## KIF2C, Kinesin-like protein in Bos taurus

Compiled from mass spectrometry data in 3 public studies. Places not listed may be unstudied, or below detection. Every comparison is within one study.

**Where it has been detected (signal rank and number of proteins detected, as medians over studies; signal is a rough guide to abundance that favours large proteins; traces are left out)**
8-12 cell embryo — #820 of 1600 (1 study)
MDBK cells — #1200 of 3100 (1 study)
MDBK cells (Bos taurus with Caprine alphaherpesvirus 1) — #1200 of 3100 (1 study)
blastocyst — #1300 of 2200 (2 studies, 1200 to 1400)